**pcbp4 poly(rC) binding protein 4 in Danio rerio**

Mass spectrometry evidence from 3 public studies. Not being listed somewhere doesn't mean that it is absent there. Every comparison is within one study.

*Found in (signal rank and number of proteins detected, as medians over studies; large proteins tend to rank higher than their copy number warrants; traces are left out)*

- ventricle; no. 2500 of 5000 (1 study)
- atrium; no. 2900 of 5300 (1 study)
- embryo; no. 3500 of 7700 (1 study)

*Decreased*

- day 28 (late stationary phase) vs day 4 (early exponential phase) — zebrafish PAC2 embryonic cell line cultured cells — 2.6× (n=3)